## GIC2 – GTPase-interacting component 2 in Saccharomyces cerevisiae [Q06648]

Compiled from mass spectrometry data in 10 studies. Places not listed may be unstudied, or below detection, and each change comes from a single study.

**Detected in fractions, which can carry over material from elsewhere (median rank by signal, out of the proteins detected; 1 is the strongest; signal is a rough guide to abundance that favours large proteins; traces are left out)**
cultured cells, chromatin — rank 1100 of 4000 (1 study)

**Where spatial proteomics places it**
cytosol — yeast cells

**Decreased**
tunicamycin (4 h) vs untreated, in rpn4 deletion cells, in wild-type Saccharomyces cerevisiae cells grown in SCD medium: 1.9-fold (n=4)
Zeocin vs untreated, in wild-type cells, in chromatin fraction of alpha-factor G1-arrested Saccharomyces cerevisiae cells: 1.6-fold (n=3)
nocodazole mitotic arrest (90 min) vs early S-phase (30 min) after release from G1, in W303 Saccharomyces cerevisiae cells synchronized in G1 with alpha factor and released: 1.6-fold (n=3)
2 h glycerol at 37°C vs glucose, wild type, in Saccharomyces cerevisiae BY4741 cells: 1.6-fold (n=4)
desiccated and rehydrated soluble fraction vs total lysate, in clarified lysate of Saccharomyces cerevisiae BY4742 cells from log-phase culture: 2-fold (n=3)

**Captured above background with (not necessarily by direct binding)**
eGFP-Atg8 pull-down (Ede1 AIM mutant) vs untagged control, in anti-GFP pull-downs from rapamycin-treated Saccharomyces cerevisiae cells: quantified only in Atg8 with Ede1 AIM mutant (n=4)

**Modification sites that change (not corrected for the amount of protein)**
S198 phosphorylation (Q06648): nocodazole mitotic arrest (90 min) vs early S-phase (30 min) after release from G1, in W303 Saccharomyces cerevisiae cells synchronized in G1 with alpha factor and released: 3.2-fold lower (n=3)
S198 phosphorylation (Q06648): nitrogen starvation vs exponential growth, wild type, in Saccharomyces cerevisiae wild-type cells grown in synthetic dextrose complete medium: 3.6-fold lower (n=6)
S204 phosphorylation (Q06648): nitrogen starvation vs exponential growth, wild type, in Saccharomyces cerevisiae wild-type cells grown in synthetic dextrose complete medium: 6.7-fold lower (n=6)
S213 phosphorylation (Q06648): nocodazole mitotic arrest (90 min) vs early S-phase (30 min) after release from G1, in W303 Saccharomyces cerevisiae cells synchronized in G1 with alpha factor and released: 2-fold lower (n=3)
S213 phosphorylation (Q06648): nitrogen starvation vs exponential growth, wild type, in Saccharomyces cerevisiae wild-type cells grown in synthetic dextrose complete medium: 2.8-fold lower (n=6)
S217 phosphorylation (Q06648): nocodazole mitotic arrest (90 min) vs early S-phase (30 min) after release from G1, in W303 Saccharomyces cerevisiae cells synchronized in G1 with alpha factor and released: 2.1-fold lower (n=3)
S217 phosphorylation (Q06648): nitrogen starvation vs exponential growth, wild type, in Saccharomyces cerevisiae wild-type cells grown in synthetic dextrose complete medium: 2.5-fold lower (n=6)
S219 phosphorylation (Q06648): nocodazole mitotic arrest (90 min) vs early S-phase (30 min) after release from G1, in W303 Saccharomyces cerevisiae cells synchronized in G1 with alpha factor and released: 2.1-fold lower (n=3)
S219 phosphorylation (Q06648): nitrogen starvation vs exponential growth, wild type, in Saccharomyces cerevisiae wild-type cells grown in synthetic dextrose complete medium: 1.9-fold lower (n=6)
S222 phosphorylation (Q06648): nitrogen starvation vs exponential growth, wild type, in Saccharomyces cerevisiae wild-type cells grown in synthetic dextrose complete medium: 1.9-fold lower (n=6)
S223 phosphorylation (Q06648): nitrogen starvation vs exponential growth, wild type, in Saccharomyces cerevisiae wild-type cells grown in synthetic dextrose complete medium: 2.1-fold lower (n=6)
S235 phosphorylation (Q06648): nitrogen starvation vs exponential growth, wild type, in Saccharomyces cerevisiae wild-type cells grown in synthetic dextrose complete medium: 2.6-fold lower (n=6)
S308 phosphorylation (Q06648): nitrogen starvation vs exponential growth, wild type, in Saccharomyces cerevisiae wild-type cells grown in synthetic dextrose complete medium: 2.2-fold lower (n=6)
S311 phosphorylation (Q06648): nitrogen starvation vs exponential growth, wild type, in Saccharomyces cerevisiae wild-type cells grown in synthetic dextrose complete medium: 2-fold lower (n=6)
S312 phosphorylation (Q06648): nitrogen starvation vs exponential growth, wild type, in Saccharomyces cerevisiae wild-type cells grown in synthetic dextrose complete medium: 1.6-fold lower (n=6)
S316 phosphorylation (Q06648): nitrogen starvation vs exponential growth, wild type, in Saccharomyces cerevisiae wild-type cells grown in synthetic dextrose complete medium: 2.3-fold lower (n=6)
S323 phosphorylation (Q06648): nitrogen starvation vs exponential growth, wild type, in Saccharomyces cerevisiae wild-type cells grown in synthetic dextrose complete medium: 2.2-fold lower (n=6)
S334 phosphorylation (Q06648): nitrogen starvation vs exponential growth, wild type, in Saccharomyces cerevisiae wild-type cells grown in synthetic dextrose complete medium: 2.8-fold lower (n=6)
S337 phosphorylation (Q06648): nocodazole mitotic arrest (90 min) vs early S-phase (30 min) after release from G1, in W303 Saccharomyces cerevisiae cells synchronized in G1 with alpha factor and released: 5.8-fold lower (n=3)
S337 phosphorylation (Q06648): PKA inhibitor vs untreated, in exponential growth, in Saccharomyces cerevisiae cells grown in SD medium: 2-fold lower (n=3)
S337 phosphorylation (Q06648): nitrogen starvation vs exponential growth, wild type, in Saccharomyces cerevisiae wild-type cells grown in synthetic dextrose complete medium: 2.8-fold lower (n=6)
S345 phosphorylation (Q06648): nocodazole mitotic arrest (90 min) vs early S-phase (30 min) after release from G1, in W303 Saccharomyces cerevisiae cells synchronized in G1 with alpha factor and released: 1.6-fold lower (n=3)
S345 phosphorylation (Q06648): PKA inhibitor vs untreated, in exponential growth, in Saccharomyces cerevisiae cells grown in SD medium: 2.7-fold lower (n=3)
S345 phosphorylation (Q06648): nitrogen starvation vs exponential growth, wild type, in Saccharomyces cerevisiae wild-type cells grown in synthetic dextrose complete medium: 1.7-fold lower (n=6)
S360 phosphorylation (Q06648): nocodazole mitotic arrest (90 min) vs early S-phase (30 min) after release from G1, in W303 Saccharomyces cerevisiae cells synchronized in G1 with alpha factor and released: 1.7-fold lower (n=3)
S367 phosphorylation (Q06648): starvation vs exponential growth, in Saccharomyces cerevisiae BY4741 cells: 7.7-fold lower (n=2)
S5 phosphorylation (Q06648): nitrogen starvation vs exponential growth, wild type, in Saccharomyces cerevisiae wild-type cells grown in synthetic dextrose complete medium: 3.6-fold lower (n=6)
S88 phosphorylation (Q06648): nocodazole mitotic arrest (90 min) vs early S-phase (30 min) after release from G1, in W303 Saccharomyces cerevisiae cells synchronized in G1 with alpha factor and released: 2.4-fold lower (n=3)
T229 phosphorylation (Q06648): nitrogen starvation vs exponential growth, wild type, in Saccharomyces cerevisiae wild-type cells grown in synthetic dextrose complete medium: 2.7-fold lower (n=6)
T320 phosphorylation (Q06648): nocodazole mitotic arrest (90 min) vs early S-phase (30 min) after release from G1, in W303 Saccharomyces cerevisiae cells synchronized in G1 with alpha factor and released: 2.2-fold lower (n=3)
T320 phosphorylation (Q06648): nitrogen starvation vs exponential growth, wild type, in Saccharomyces cerevisiae wild-type cells grown in synthetic dextrose complete medium: 5.1-fold lower (n=6)